# Mus musculus Oxysterol-binding protein-related protein 1 (Osbpl1a)

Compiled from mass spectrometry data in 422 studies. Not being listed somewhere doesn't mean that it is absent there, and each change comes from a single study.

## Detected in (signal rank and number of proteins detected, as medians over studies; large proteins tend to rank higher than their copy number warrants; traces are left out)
- circle of Willis: no. 180 of 4000 (1 study)
- subcutaneous adipose tissue: no. 480 of 8700 (1 study)
- visceral adipose tissue: no. 660 of 8700 (1 study)
- midbrain: no. 530 of 5100 (1 study)
- Hoxb8 progenitor cells: no. 590 of 4800 (1 study)
- thalamus: no. 660 of 5200 (2 studies, 600 to 730)
- brainstem: no. 680 of 5000 (2 studies, 210 to 1100)
- prefrontal cortex: no. 840 of 5600 (4 studies, 720 to 1200)
- corpus callosum: no. 830 of 5100 (2 studies, 610 to 1000)
- cerebral cortex: no. 950 of 5000 (13 studies, middle half 710 to 1400)
- cortical GFP-negative cells: no. 930 of 4700 (1 study)
- cortex: no. 830 of 3400 (4 studies, 380 to 900)
- hippocampal CA pyramidal cell layer: no. 900 of 3800 (1 study)
- striatum: no. 1100 of 5400 (8 studies, middle half 940 to 1400)
- ventral mesencephalon: no. 600 of 1500 (1 study)
- cardiac outflow tract: no. 1200 of 6200 (1 study)
- dentate gyrus granule cell layer: no. 980 of 3700 (1 study)
- sciatic nerve: no. 1200 of 5500 (6 studies, 850 to 1900)
- cerebellum: no. 1300 of 5700 (8 studies, middle half 1000 to 1500)
- nucleus accumbens: no. 990 of 3400 (2 studies, 960 to 1000)
- paw skin: no. 1400 of 6900 (2 studies, 1200 to 1600)
- cultured hippocampal neurons: no. 1200 of 4400 (1 study)
- caudate putamen: no. 670 of 1500 (1 study)
- reprogrammed hepatocytes: no. 1100 of 3800 (1 study)
- brain: no. 1300 of 5000 (43 studies, middle half 890 to 1600)
- medial prefrontal cortex: no. 920 of 2400 (1 study)
- forebrain: no. 1700 of 7600 (1 study)
- frontal cortex: no. 1400 of 5400 (2 studies, 960 to 1900)
- cortical astrocytes: no. 1600 of 6500 (1 study)
- cortical neurons: no. 1400 of 4900 (7 studies, 1100 to 2700)
- calvaria: no. 1400 of 4600 (1 study)
- hippocampus: no. 1400 of 4400 (37 studies, middle half 1100 to 1700)
- motor cortex: no. 950 of 2100 (1 study)
- hippocampal neurons: no. 1800 of 7300 (2 studies, 1300 to 2200)
- ventral tegmental area: no. 1200 of 3200 (1 study)
- cortico-hippocampal neurons: no. 1300 of 3800 (1 study)
- spinal cord: no. 1300 of 3400 (4 studies, 1100 to 1400)
- dorsal root ganglion: no. 2000 of 7900 (3 studies, 1700 to 2100)
- diaphragm: no. 1800 of 6100 (1 study)
- olfactory bulb: no. 1600 of 4800 (2 studies, 1400 to 1900)
- astrocytes: no. 2000 of 6800 (2 studies, 1600 to 2400)
- bone marrow-derived macrophages: no. 1900 of 6300 (4 studies, 1200 to 4100)
- nucleus pulposus: no. 1600 of 4300 (1 study)
- hypothalamus: no. 1900 of 6000 (7 studies, 170 to 3500)
- medial forebrain bundle: no. 960 of 1500 (1 study)
- MIN6 cells: no. 2300 of 8300 (1 study)
- liver: no. 1800 of 5200 (72 studies, middle half 1400 to 2300)
- soleus muscle: no. 1700 of 4800 (5 studies, 880 to 2000)
- primary neurons: no. 2400 of 9200 (1 study)
- cecum: no. 1700 of 4200 (1 study)
- brain endothelial cells: no. 1700 of 4300 (5 studies, 690 to 2000)
- mixed forebrain culture: no. 1500 of 3300 (1 study)
- gastrocnemius muscle: no. 1800 of 4300 (2 studies, 1700 to 1900)
- retina: no. 1800 of 4500 (9 studies, middle half 1600 to 2000)
- round spermatids: no. 2200 of 6100 (2 studies, 1700 to 2700)
- podocytes: no. 2400 of 7400 (1 study)
- right atrium: no. 2100 of 5500 (2 studies, 1300 to 2900)
- forebrain excitatory neurons: no. 1900 of 4700 (1 study)
- tibialis anterior muscle: no. 1500 of 3000 (1 study)
- thoracic aorta: no. 2500 of 7900 (1 study)
- rectus femoris muscle: no. 1500 of 2700 (1 study)
- left atrium: no. 2100 of 5300 (2 studies, 1300 to 2900)
- monocytic MDSCs: no. 1300 of 1900 (1 study)
- skin fibroblasts: no. 2200 of 5400 (1 study)
- heart: no. 2000 of 4600 (19 studies, middle half 1800 to 2400)
- hepatocytes: no. 2600 of 7600 (3 studies, 2000 to 4600)
- right ventricle: no. 2100 of 4900 (3 studies, 1400 to 3000)
- heart infarct border zone: no. 1600 of 2900 (1 study)
- brown adipose tissue: no. 2100 of 4700 (7 studies, 980 to 3700)
- embryo head: no. 2700 of 7400 (1 study)
- skin: no. 2200 of 5100 (2 studies, 1300 to 3200)
- back skin: no. 1900 of 3600 (1 study)
- preosteoclasts: no. 2400 of 5600 (1 study)
- cardiomyocytes: no. 2400 of 5800 (2 studies, 1800 to 3000)
- left ventricle: no. 2200 of 4900 (4 studies, 1400 to 3100)
- quadriceps muscle: no. 2200 of 4700 (2 studies, 2100 to 2400)
- cortical cultures: no. 2100 of 4200 (1 study)
- B16-F10 cells: no. 2800 of 7400 (1 study)
- lens fiber cells: no. 1600 of 2400 (1 study)
- blood plasma: no. 1600 of 2400 (1 study)
- skeletal muscle: no. 2000 of 3800 (9 studies, middle half 1900 to 2200)
- forepaw: no. 2000 of 3500 (1 study)
- kidney tubules: no. 2600 of 6100 (2 studies, 2300 to 3000)
- testis: no. 2900 of 7200 (5 studies, 1500 to 3300)
- Purkinje cells: no. 1800 of 2600 (1 study)
- cortical cultures (Mus musculus with Human alphaherpesvirus 1): no. 2200 of 4100 (1 study)
- kidney: no. 2600 of 5800 (19 studies, middle half 2300 to 3300)
- NIH-3T3 cells: no. 2700 of 6200 (2 studies, 800 to 4700)
- heart left ventricle: no. 2300 of 4200 (5 studies, 1200 to 2700)
- neural retina: no. 2800 of 6200 (2 studies, 2400 to 3100)
- spinal cord macrophages: no. 3200 of 8400 (1 study)
- C2C12 cells: no. 3000 of 7200 (1 study)
- muscle: no. 2100 of 3500 (2 studies, 2000 to 2200)
- embryonic stem cells: no. 2700 of 5500 (16 studies, middle half 2400 to 3400)
- N9 microglia: no. 2900 of 6300 (1 study)
- cortical neurons (Mus musculus with West Nile virus): no. 2600 of 4800 (1 study)
- retinal progenitor cells: no. 2600 of 4700 (1 study)
- mini-oocytes: no. 2900 of 6000 (1 study)
- NSC-34 cells: no. 3000 of 6300 (1 study)
- fibroblasts: no. 3400 of 7900 (1 study)
- preMegE bone marrow progenitors: no. 2500 of 4200 (1 study)
- pericytes: no. 2800 of 5000 (1 study)
- ML-1 cells: no. 3400 of 7000 (1 study)
- tenocytes: no. 3200 of 6200 (1 study)
- splenic red pulp macrophages: no. 3200 of 6400 (1 study)
- adipose tissue: no. 3300 of 6500 (1 study)
- gonadal adipose tissue: no. 3300 of 6400 (1 study)
- epididymal white adipose tissue: no. 3400 of 6700 (2 studies, 2800 to 4000)
- embryonic fibroblasts: no. 3500 of 6900 (11 studies, middle half 3500 to 4100)
- forearm bone: no. 3400 of 6400 (1 study)
- subcutaneous white adipose tissue: no. 3300 of 6100 (3 studies, 2000 to 3600)
- bEnd.3 cells: no. 3100 of 5300 (2 studies, 2800 to 3400)
- pancreatic islets: no. 3900 of 8400 (3 studies, 3800 to 4600)
- pancreas: no. 3700 of 7400 (2 studies, 3300 to 4000)
- stomach: no. 3700 of 7700 (3 studies, 3300 to 3800)
- spinal cord neural stem cells: no. 3100 of 5400 (1 study)
- blastocyst: no. 2800 of 4200 (1 study)
- neural stem cells: no. 2800 of 4000 (3 studies, 1000 to 5200)
- glomeruli: no. 4300 of 9700 (1 study)
- Hoxb8-derived macrophages: no. 3100 of 5100 (2 studies, 2600 to 3700)
- spinal cord stem cell cultures: no. 3100 of 4900 (1 study)
- spermatogonia: no. 3400 of 5900 (2 studies, 2600 to 4200)
- gastruloids: no. 3200 of 5000 (1 study)
- blood progenitor cells: no. 4100 of 8300 (1 study)
- somites: no. 3900 of 7500 (1 study)
- anterior presomitic mesoderm: no. 4000 of 7500 (1 study)
- bone marrow: no. 4000 of 7600 (2 studies, 3600 to 4400)
- blood myeloid cells: no. 3600 of 6000 (1 study)
- lung tumor: no. 3400 of 5500 (1 study)
- dentate gyrus: no. 3200 of 4700 (1 study)
- preCFU-E bone marrow progenitors: no. 3100 of 4400 (1 study)
- CD8+ T cells: no. 4100 of 7700 (2 studies, 3000 to 5200)
- microglia: no. 3700 of 6300 (7 studies, 2100 to 5500)
- Ba/F3 cells: no. 3600 of 5700 (1 study)
- iKras PDAC cells: no. 3500 of 5100 (1 study)
- posterior presomitic mesoderm: no. 4200 of 7400 (1 study)
- B16 cells: no. 3600 of 5600 (1 study)
- pluripotent stem cells: no. 4100 of 7000 (1 study)
- pelvis: no. 3800 of 6100 (1 study)
- cultured microglia: no. 4100 of 7000 (1 study)
- mIMCD3 cells: no. 3700 of 5400 (1 study)
- neuroblastoma tumor: no. 4600 of 8200 (2 studies, 3700 to 5500)
- gonadal white adipocytes: no. 4400 of 7600 (1 study)
- primary myoblasts: no. 4000 of 6000 (1 study)
- cancer-associated fibroblasts: no. 3800 of 5500 (1 study)
- LM3 cells: no. 4000 of 5800 (1 study)
- lung: no. 4400 of 7000 (9 studies, middle half 4000 to 4900)
- CGR8 cells: no. 4200 of 6000 (1 study)
- ovary: no. 5000 of 7900 (1 study)
- liver sinusoidal endothelial cells: no. 4500 of 6500 (1 study)
- muscle stem cells: no. 4700 of 6900 (1 study)
- spleen: no. 4900 of 7500 (3 studies, 3300 to 5200)
- large intestine: no. 4900 of 7300 (1 study)
- lung fibroblasts: no. 4900 of 7100 (1 study)
- hepatoma cells: no. 5600 of 8600 (1 study)
- BV-2 cells: no. 5500 of 8100 (1 study)
- IMG microglial cells: no. 5700 of 8100 (1 study)

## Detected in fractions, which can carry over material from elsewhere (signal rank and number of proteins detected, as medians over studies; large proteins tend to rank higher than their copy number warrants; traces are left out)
- retina photoreceptor segments, photoreceptor segments: no. 280 of 3000 (1 study)
- retina outer nuclear layer, outer nuclear layer: no. 290 of 3200 (1 study)
- cerebral cortex, cytosol: no. 800 of 8200 (1 study)
- cerebral cortex, synaptoneurosomes: no. 970 of 8600 (1 study)
- cortical neuron neurites, neurites: no. 740 of 4500 (1 study)
- bone marrow-derived macrophages, phagosomes: no. 520 of 2100 (1 study)
- hippocampus, cytosol: no. 1000 of 7800 (1 study)
- brain and spinal cord, myelin: no. 840 of 4400 (1 study)
- cerebral cortex, synaptosomes: no. 1200 of 8100 (1 study)
- frontal cortex, synaptosomes: no. 770 of 3000 (1 study)
- striatum, synaptosomes: no. 1300 of 7800 (1 study)
- cortical neuron soma, soma: no. 1300 of 5800 (1 study)
- hippocampus, synaptosomes: no. 1600 of 6600 (2 studies, 1300 to 1900)
- heart left ventricle, soluble fraction: no. 1600 of 5500 (1 study)
- brain microvessels, microvascular fragments: no. 2200 of 9100 (1 study)

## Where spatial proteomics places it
- cytoplasm (UniProt gives late endosome): liver

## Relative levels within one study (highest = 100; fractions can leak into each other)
- left ventricle 100, right ventricle 95, left atrium 51, right atrium 48
- microglia 100, cultured microglia 71, BV-2 cells 31
- brain 100, liver 71, kidney 46
- brain 100, heart 90, liver 57, skeletal muscle 46, down to large intestine 21
- sciatic nerve 100, dorsal spinal cord 92, paw skin 52, dorsal root ganglion 44

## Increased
- mTOR inhibitor (5 days) vs normal E4.5, in single pre-implantation mouse embryos: 3.7× (n=4)
- leukemia with heterozygous mutant IL7R vs control pro/pre-B cells, in sorted CD45-intermediate B220-intermediate IgM-negative pro- and pre-B cell precursors from bone marrow of mice: quantified only in IL7R het leukemia (n=3)
- 4 weeks vs 1 week of age, in brain of C57BL/6J mice: 1.7× (n=9)
- Foxn1 overexpression vs GFP control, both in normoxia, in cultured mouse keratinocytes co-cultured with dermal fibroblasts: 2.8×
- 4 weeks vs 1 week of age, in kidney of C57BL/6J mice: 1.7× (n=10)
- 4 weeks vs 1 week of age, in liver of C57BL/6J mice: 1.9× (n=10)
- Ndufs4 knockout vs non-targeting control, in allograft tumors of mouse melanoma cells grown in C57BL/6 mice: 1.4× (n=4)
- P0 vs E17, in neocortex lysate of CD-1 mice: 3.9× (n=3)
- Ube2h conditional knockout (Vav1-Cre) vs wild type, in sorted blood reticulocytes of mice: 1.3× (n=3)
- Maea conditional knockout (Vav1-Cre) vs wild type, in sorted blood reticulocytes of mice: 1.5× (n=2)
- zileuton vs vehicle gel, both with imiquimod, in back skin of adult mice: 1.5× (n=6)
- cligosiban vs vehicle gel, both with imiquimod, in back skin of adult mice: 1.6× (n=6)
- zygotene vs leptotene spermatocytes, in sorted male germ cells from mouse testis: 4.6× (n=3)
- early diplotene vs late pachytene spermatocytes, in sorted male germ cells from mouse testis: 1.7× (n=3)

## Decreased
- Lactobacillus reuteri lysate vs untreated, day 8 of differentiation, in 3T3-L1 adipocytes differentiated in culture: 3.2× (n=4)
- wild-type C. rodentium-attached cells (6 dpi) vs uninfected, in EpCAM+ colonic epithelial cells sorted from distal colon of C57BL/6 mice: 2× (n=3)
- CRM12 C. rodentium-attached cells (6 dpi) vs uninfected, in EpCAM+ colonic epithelial cells sorted from distal colon of C57BL/6 mice: 1.8× (n=3)
- C. rodentium-attached vs non-attached cells, CRM12 infection at 6 dpi, in EpCAM+ colonic epithelial cells sorted from distal colon of C57BL/6 mice: 1.3× (n=3)
- CYLD-deficient vs wild-type, day 3 of reprogramming, in mouse embryonic fibroblasts and early iPSC colonies during reprogramming with Yamanaka factors: 1.8× (n=3)
- 72 h of epiblast-like cell induction vs untreated, in mouse embryonic stem cells (E14TG2a) differentiated towards epiblast-like cells: 1.7× (n=4)
- 96 h vs 0 h, in mouse embryonic stem cell-derived gastruloids: 1.5× (n=3)
- 120 h vs 0 h, in mouse embryonic stem cell-derived gastruloids: 1.7× (n=3)
- 48 h vs 0 h, in mouse embryonic stem cell-derived gastruloids: 1.5× (n=3)
- heterozygous Chchd10 mutant knock-in vs wild type, in heart tissue of mice: 1.4× (n=4)
- wild-type Citrobacter rodentium infection vs uninfected, in intestinal epithelial cells isolated from the colon of mice: 1.6× (n=2)
- liver-specific Lonp1 knockout vs wild type, in liver of mice: 1.7× (n=3)
- IgE and IL-4 vs untreated, in cultured primary mouse mast cells: quantified only in untreated (n=4)
- IFN-γ activation vs resting, in phagosomes isolated from RAW264.7 mouse macrophages: 5.6× (n=3)
- 4 weeks vs 1 week of age, in spleen of C57BL/6J mice: 1.7× (n=10)

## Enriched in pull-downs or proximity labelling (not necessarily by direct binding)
- anti-GR pull-down vs IgG pull-down, in wild-type cells, in anti-GR ChIP pull-downs from mouse embryonic fibroblasts: quantified only in wild-type GR (n=3)
- LysoTag lysosome IP vs mock IP, wild-type VPS35, in anti-HA pull-downs from immortalized mouse embryonic fibroblasts: 26× (n=6)
- LysoTag lysosome IP vs mock IP, VPS35 D620N, in anti-HA pull-downs from immortalized mouse embryonic fibroblasts: 33× (n=6)
- LysoTag lysosome IP vs mock IP, in anti-HA pull-downs from homozygous VPS35 D620N knock-in mouse embryonic fibroblasts: 13× (n=6)

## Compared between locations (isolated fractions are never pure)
- isolated brain endothelial cells vs full brain tissue, in Mus musculus: 2.5× lower (n=4)
- dorsal spinal cord vs dorsal root ganglia, in Mus musculus: 2.1× higher (n=6)
- hippocampus vs cerebral cortex, in Mus musculus: 2.1× lower (n=16)
- kidney vs brain, in Mus musculus: 2.1× lower (n=2)
- kidney vs brain, in Mus musculus: 2.2× lower (n=2)
- left atrium vs left ventricle, in heart tissue of mice: 1.9× lower (n=3)
- liver vs brain, in Mus musculus: 1.6× lower (n=2)
- liver vs brain, in Mus musculus: 1.4× lower (n=2)
- lung vs liver, ZT10, in Mus musculus nuclear extract: 2.9× lower (n=3)
- nucleus vs cytosol, in mouse neural stem cells: 1.9× lower (n=4)
- preCFU-E vs preMegE, both wild type, in Mus musculus: 1.5× lower (n=3)
- right atrium vs right ventricle, in heart tissue of mice: 1.8× lower (n=3)

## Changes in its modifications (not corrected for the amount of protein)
- S536 phosphorylation (Q91XL9): long-acting glucagon analogue vs vehicle, chow diet, in liver of mice: 5.9× higher (n=4)
- S536 phosphorylation (Q91XL9): compound 258 (30 min) vs vehicle (30 min), in muscle bundles of mice: 5× higher (n=5)